== Proteome of Apilactobacillus kunkeei strain A1401 whole cells (rows 1–319 of 639) ==

Apilactobacillus kunkeei is a fructose-loving lactic acid bacterium that lives in the honey crop of honeybees and is thought to protect its host. Cells of strain A1401 were grown in MRS medium with added fructose and Tween-80, harvested in exponential growth, washed and broken open by sonication in urea buffer. The cleared lysate serves as the cellular reference against which released vesicles and particles are compared.

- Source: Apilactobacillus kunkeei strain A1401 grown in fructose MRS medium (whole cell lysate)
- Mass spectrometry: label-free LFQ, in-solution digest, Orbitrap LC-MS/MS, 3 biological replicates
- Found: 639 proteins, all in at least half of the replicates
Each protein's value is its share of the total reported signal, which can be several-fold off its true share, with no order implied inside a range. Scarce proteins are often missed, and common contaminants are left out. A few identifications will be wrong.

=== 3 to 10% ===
id	name
A1401_07900	DNA-binding protein HU
A1401_08870	Elongation factor Tu

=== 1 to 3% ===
id	protein_name
A1401_00850	6-phosphogluconate dehydrogenase, decarboxylating
A1401_01740	Xylulose-5-phosphate phosphoketolase
A1401_03630	50S ribosomal protein L11
A1401_03660	50S ribosomal protein L7/L12
A1401_04100	Glyceraldehyde-3-phosphate dehydrogenase 1
A1401_04130	Enolase 2
A1401_05150	30S ribosomal protein S4
A1401_07470	50S ribosomal protein L27
A1401_08040	Pyruvate kinase
A1401_08610	Elongation factor Ts
A1401_10330	30S ribosomal protein S9
A1401_10490	30S ribosomal protein S5
A1401_10540	50S ribosomal protein L5
A1401_10680	Elongation factor G
A1401_12150	Cold shock protein 1
A1401_13200	Dipeptide-binding protein DppE
A1401_13960	NADH peroxidase
A1401_14490	putative zinc-type alcohol dehydrogenase-like protein YdjJ

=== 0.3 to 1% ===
gene_or_accession	protein
A1401_00100	30S ribosomal protein S6
A1401_00120	30S ribosomal protein S18
A1401_00610	Glutathione reductase
A1401_00860	Glucose-6-phosphate 1-dehydrogenase
A1401_02540	Ribosome-binding ATPase YchF
A1401_02670	2,3-bisphosphoglycerate-dependentphosphoglycerate mutase
A1401_03040	50S ribosomal protein L31 type B
A1401_03070	ATP-dependent RNA helicase CshA
A1401_03120	L-lactate dehydrogenase
A1401_03470	Polyisoprenyl-teichoic acid--peptidoglycan teichoic acid transferase TagU
A1401_03640	50S ribosomal protein L1
A1401_03650	50S ribosomal protein L10
A1401_03730	Holliday junction ATP-dependent DNA helicase RuvB
A1401_04020	UTP--glucose-1-phosphate uridylyltransferase
A1401_04110	Phosphoglycerate kinase
A1401_05230	Cell shape-determining protein MreB
A1401_05530	Thioredoxin
A1401_06100	Asparagine synthetase [glutamine-hydrolyzing] 1
A1401_06330	UDP-N-acetylmuramate--L-alanine ligase
A1401_06550	Response regulator ArlR
A1401_06630	Manganese-dependent inorganic pyrophosphatase
A1401_07120	30S ribosomal protein S16
A1401_07220	Phosphate acyltransferase
A1401_07490	50S ribosomal protein L21
A1401_07520	Glutamine synthetase
A1401_07930	Cytidylate kinase
A1401_08620	30S ribosomal protein S2
A1401_08860	Trigger factor
A1401_08910	30S ribosomal protein S20
A1401_09040	GTP-binding protein TypA/BipA
A1401_10340	50S ribosomal protein L13
A1401_10390	50S ribosomal protein L17
A1401_10410	30S ribosomal protein S11
A1401_10420	30S ribosomal protein S13
A1401_10470	50S ribosomal protein L15
A1401_10480	50S ribosomal protein L30
A1401_10510	50S ribosomal protein L6
A1401_10520	30S ribosomal protein S8
A1401_10550	50S ribosomal protein L24
A1401_10560	50S ribosomal protein L14
A1401_10570	30S ribosomal protein S17
A1401_10580	50S ribosomal protein L29
A1401_10590	50S ribosomal protein L16
A1401_10600	30S ribosomal protein S3
A1401_10610	50S ribosomal protein L22
A1401_10620	30S ribosomal protein S19
A1401_10630	50S ribosomal protein L2
A1401_10640	50S ribosomal protein L23
A1401_10650	50S ribosomal protein L4
A1401_10660	50S ribosomal protein L3
A1401_10670	30S ribosomal protein S10
A1401_10690	30S ribosomal protein S7
A1401_10700	30S ribosomal protein S12
A1401_10720	DNA-directed RNA polymerase subunit beta
A1401_10730	DNA-directed RNA polymerase subunit beta
A1401_12320	3-oxoacyl-[acyl-carrier-protein] synthase 2
A1401_12350	Enoyl-[acyl-carrier-protein] reductase
A1401_14960	hypothetical protein

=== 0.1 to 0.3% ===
id	description
A1401_00470	Transcriptional regulatory protein WalR
A1401_00630	Diacetyl reductase [(S)-acetoin forming]
A1401_00680	Alpha,alpha-trehalose phosphorylase
A1401_00690	Beta-phosphoglucomutase
A1401_01870	hypothetical protein
A1401_02190	hypothetical protein
A1401_02560	Inosine-5-monophosphate dehydrogenase
A1401_02740	Tyrosine--tRNA ligase 1
A1401_02980	Sugar phosphatase YidA
A1401_03010	DNA-directed RNA polymerase subunit delta
A1401_03020	CTP synthase
A1401_03030	UDP-N-acetylglucosamine1-carboxyvinyltransferase
A1401_03180	Polyribonucleotide nucleotidyltransferase
A1401_03240	Lysine--tRNA ligase
A1401_03400	hypothetical protein
A1401_03510	Ribose-5-phosphate isomerase A
A1401_03550	Glutamate--tRNA ligase
A1401_03620	Transcription termination/antitermination protein NusG
A1401_03690	Ribonucleoside-diphosphate reductase subunit alpha 2
A1401_03890	60 kDa chaperonin
A1401_03940	Protein translocase subunit SecA
A1401_04010	Glycerol-3-phosphate dehydrogenase
A1401_04190	Phosphate acetyltransferase
A1401_04280	Phosphoglucosamine mutase
A1401_04290	Glutamine--fructose-6-phosphate aminotransferase [isomerizing]
A1401_04810	Thymidine kinase
A1401_04890	ATP synthase subunit b
A1401_04910	ATP synthase subunit alpha
A1401_04920	ATP synthase gamma chain
A1401_04930	ATP synthase subunit beta
A1401_04970	Cell shape-determining protein Mbl
A1401_04980	hypothetical protein
A1401_05060	D-alanine--D-alanine ligase
A1401_05160	Free methionine-R-sulfoxide reductase
A1401_05190	putative tRNA sulfurtransferase
A1401_05580	hypothetical protein
A1401_05670	Acetate kinase
A1401_05960	Leucine--tRNA ligase
A1401_06180	Arginine--tRNA ligase
A1401_06240	Foldase protein PrsA
A1401_06420	Translation initiation factor IF-3
A1401_06440	50S ribosomal protein L20
A1401_06900	Cell cycle protein GpsB
A1401_07080	50S ribosomal protein L19
A1401_07570	Glucokinase
A1401_07920	30S ribosomal protein S1
A1401_08110	RNA polymerase sigma factor SigA
A1401_08420	Chaperone protein DnaK
A1401_08510	Transcription termination/antitermination protein NusA
A1401_09110	Ribonuclease J 1
A1401_09260	Isoleucine--tRNA ligase
A1401_09300	Cell division protein FtsZ
A1401_09310	Cell division protein FtsA
A1401_09330	UDP-N-acetylglucosamine--N-acetylmuramyl- (pentapeptide) pyrophosphoryl-undecaprenol N-acetylglucosamine transferase
A1401_09420	tRNA (cytidine(34)-2-O)-methyltransferase
A1401_09850	Phosphocarrier protein HPr
A1401_09940	UDP-N-acetylglucosamine 2-epimerase
A1401_10100	Xylulose kinase
A1401_10230	Aspartyl/glutamyl-tRNA(Asn/Gln) amidotransferase subunit B
A1401_10400	DNA-directed RNA polymerase subunit alpha
A1401_10450	Adenylate kinase
A1401_10500	50S ribosomal protein L18
A1401_10740	Negative regulator of genetic competence ClpC/MecB
A1401_11080	Alcohol dehydrogenase 1
A1401_11130	GMP synthase [glutamine-hydrolyzing]
A1401_12400	Biotin carboxyl carrier protein of acetyl-CoA carboxylase
A1401_12430	Acyl carrier protein
A1401_12500	hypothetical protein
A1401_12730	NADH oxidase
A1401_12750	hypothetical protein
A1401_12910	putative capsular polysaccharide biosynthesis protein YwqC
A1401_14080	putative amino-acid ABC transporter-binding protein
A1401_14180	Membrane-bound lytic murein transglycosylase F
A1401_14190	Glutamine transport ATP-binding protein GlnQ
A1401_14500	hypothetical protein

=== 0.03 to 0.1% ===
id	name
A1401_00020	Beta sliding clamp
A1401_00070	DNA gyrase subunit A
A1401_00110	Single-stranded DNA-binding protein A
A1401_00140	50S ribosomal protein L9
A1401_00520	Serine protease Do-like HtrA
A1401_00530	hypothetical protein
A1401_00620	Glutathione amide reductase
A1401_00780	Acetyl-CoA acetyltransferase
A1401_00890	hypothetical protein
A1401_00910	hypothetical protein
A1401_00970	hypothetical protein
A1401_01110	hypothetical protein
A1401_01440	Protein QmcA
A1401_01860	Pyrimidine-specific ribonucleoside hydrolase RihA
A1401_01930	hypothetical protein
A1401_01950	hypothetical protein
A1401_01970	Thioredoxin
A1401_02120	Adenylosuccinate lyase
A1401_02180	hypothetical protein
A1401_02240	UDP-N-acetylglucosamine--peptideN-acetylglucosaminyltransferase GtfA subunit
A1401_02410	hypothetical protein
A1401_02480	Purine nucleoside transport protein NupG
A1401_02500	Ribosomal RNA small subunit methyltransferase G
A1401_02570	Response regulator ArlR
A1401_02650	Cyclopropane-fatty-acyl-phospholipid synthase
A1401_02820	Tryptophan--tRNA ligase 2
A1401_02880	Methionine--tRNA ligase
A1401_02910	Ribosomal RNA small subunit methyltransferase A
A1401_02940	Pur operon repressor
A1401_02950	Bifunctional protein GlmU
A1401_02960	Ribose-phosphate pyrophosphokinase
A1401_03200	Hypoxanthine-guanine phosphoribosyltransferase
A1401_03210	ATP-dependent zinc metalloprotease FtsH
A1401_03220	33 kDa chaperonin
A1401_03370	N-acetylglucosaminyldiphosphoundecaprenolN-acetyl-beta-D-mannosaminyltransferase
A1401_03670	Phosphatidylglycerol lysyltransferase
A1401_03880	10 kDa chaperonin
A1401_04030	Thioredoxin reductase
A1401_04080	ATP-dependent Clp protease proteolytic subunit
A1401_04160	Ribonuclease R
A1401_04230	UDP-N-acetylenolpyruvoylglucosamine reductase
A1401_04470	Asparagine--tRNA ligase
A1401_04770	Fatty acid ABC transporter ATP-binding/permease protein
A1401_04800	Lipid II isoglutaminyl synthase (glutamine-hydrolyzing) subunit MurT
A1401_04820	Peptide chain release factor 1
A1401_04850	Serine hydroxymethyltransferase
A1401_04860	Uracil phosphoribosyltransferase
A1401_04900	ATP synthase subunit delta
A1401_04960	UDP-N-acetylglucosamine1-carboxyvinyltransferase 1
A1401_05010	Methionine import system permease protein MetP
A1401_05110	Putative universal stress protein
A1401_05170	Septation ring formation regulator EzrA
A1401_05180	Cysteine desulfurase IscS
A1401_05210	Valine--tRNA ligase
A1401_05260	Septum site-determining protein MinC
A1401_05270	Septum site-determining protein MinD
A1401_05330	hypothetical protein
A1401_05360	Protein RecA
A1401_05460	Alanine--tRNA ligase
A1401_05540	hypothetical protein
A1401_05590	Catabolite control protein A
A1401_05600	putative transcriptional regulatory protein YebC
A1401_05930	S-adenosylmethionine synthase
A1401_06120	D-aspartate ligase
A1401_06260	Protein hit
A1401_06290	tRNA (guanine-N(7)-)-methyltransferase
A1401_06310	hypothetical protein
A1401_06410	Threonine--tRNA ligase
A1401_06450	Pyrophosphatase PpaX
A1401_06460	putative protein YqeH
A1401_06620	HTH-type transcriptional regulator HdfR
A1401_06650	Peptide methionine sulfoxide reductase MsrB
A1401_06820	Bifunctional protein PyrR
A1401_06950	hypothetical protein
A1401_07060	putative tautomerase
A1401_07160	Signal recognition particle protein
A1401_07180	Signal recognition particle receptor FtsY
A1401_07280	Ribulose-phosphate 3-epimerase
A1401_07290	Small ribosomal subunit biogenesis GTPase RsgA
A1401_07320	Ribosomal RNA small subunit methyltransferase B
A1401_07360	DNA-directed RNA polymerase subunit omega
A1401_07370	Guanylate kinase
A1401_07380	DNA repair protein RecN
A1401_07440	Transcription antitermination protein NusB
A1401_07460	Elongation factor P
A1401_07550	hypothetical protein
A1401_07560	Thiosulfate sulfurtransferase GlpE
A1401_07640	Transcription elongation factor GreA
A1401_07650	Uridine kinase
A1401_07670	Phenylalanine--tRNA ligase beta subunit
A1401_07680	Phenylalanine--tRNA ligase alpha subunit
A1401_07720	23S rRNA (guanosine-2-O-)-methyltransferase RlmB
A1401_07850	Thymidylate synthase
A1401_07910	
A1401_08080	Peptidase T
A1401_08130	Glycine--tRNA ligase beta subunit
A1401_08180	Endoribonuclease YbeY
A1401_08200	putative protein YqeY
A1401_08240	Teichoic acid poly(glycerol phosphate) polymerase
A1401_08280	Aspartate--tRNA ligase
A1401_08290	Histidine--tRNA ligase
A1401_08330	GTP pyrophosphokinase
A1401_08360	hypothetical protein
A1401_08370	hypothetical protein
A1401_08480	Translation initiation factor IF-2
A1401_08540	Proline--tRNA ligase
A1401_08590	Ribosome-recycling factor
A1401_08600	Uridylate kinase
A1401_08770	Adenine phosphoribosyltransferase
A1401_08830	hypothetical protein
A1401_08840	putative GTP-binding protein EngB
A1401_08900	30S ribosomal protein S15
A1401_09080	Peptide deformylase
A1401_09100	hypothetical protein
A1401_09140	L-glyceraldehyde 3-phosphate reductase
A1401_09210	Cysteine desulfurase IscS
A1401_09220	5-methylthioadenosine/S-adenosylhomocysteinenucleosidase
A1401_09270	Cell division protein DivIVA
A1401_09380	Ribosomal RNA small subunit methyltransferase H
A1401_09810	Lipoteichoic acid synthase 1
A1401_09890	Glycerol-3-phosphate cytidylyltransferase
A1401_09970	High-affinity gluconate transporter
A1401_10000	Phosphate-specific transport system accessory protein PhoU
A1401_10150	hypothetical protein
A1401_10220	Diacylglycerol kinase
A1401_10240	Glutamyl-tRNA(Gln) amidotransferase subunit A
A1401_10250	Glutamyl-tRNA(Gln) amidotransferase subunit C
A1401_10260	hypothetical protein
A1401_10440	Translation initiation factor IF-1
A1401_10840	Serine--tRNA ligase
A1401_11210	Dipeptide-binding protein DppE
A1401_11310	Virulence protein
A1401_11520	L-asparaginase 2
A1401_11580	DegV domain-containing protein
A1401_11640	Aspartate-semialdehyde dehydrogenase
A1401_11810	putative N-acetyl-LL-diaminopimelate aminotransferase
A1401_12020	hypothetical protein
A1401_12030	Methionine aminopeptidase 1
A1401_12250	Putative membrane protein YdgH
A1401_12290	UDP-glucose 4-epimerase
A1401_12330	3-hydroxyacyl-[acyl-carrier-protein] dehydratase FabZ
A1401_12380	2-oxoglutarate carboxylase small subunit
A1401_12410	3-oxoacyl-[acyl-carrier-protein] reductase FabG
A1401_12460	Phosphoglucomutase
A1401_12510	putative ABC transporter ATP-binding protein YbiT
A1401_12610	hypothetical protein
A1401_12650	Bacitracin transport ATP-binding protein BcrA
A1401_12790	Oligopeptide-binding protein OppA
A1401_13060	Protein LemA
A1401_13210	Dipeptide-binding protein DppE
A1401_13220	Gamma-glutamyl-gamma-aminobutyrate hydrolase PuuD
A1401_13790	hypothetical protein
A1401_14170	putative ATP-dependent Clp protease ATP-binding subunit
A1401_14400	Aldo-keto reductase IolS
A1401_14540	hypothetical protein
A1401_14700	hypothetical protein

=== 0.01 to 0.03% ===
gene_or_accession	protein
A1401_01700	Cys-tRNA(Pro)/Cys-tRNA(Cys) deacylase YbaK
A1401_03080	Alanine racemase
A1401_03500	Aminopeptidase C
A1401_04790	Lipid II isoglutaminyl synthase (glutamine-hydrolyzing) subunit GatD
A1401_05000	Methionine import ATP-binding protein MetN 2
A1401_07330	Methionyl-tRNA formyltransferase
A1401_11610	6-phosphogluconolactonase
A1401_11630	Peroxide operon regulator
A1401_11890	hypothetical protein
A1401_14260	Aldehyde-alcohol dehydrogenase

The nucleoid protein HU leads the list, followed by elongation factor Tu, glyceraldehyde-3-phosphate dehydrogenase and many ribosomal proteins, as expected for fast-growing cells. Xylulose-5-phosphate phosphoketolase and 6-phosphogluconate dehydrogenase rank high, consistent with the phosphoketolase pathway that heterofermentative lactobacilli use for sugar fermentation.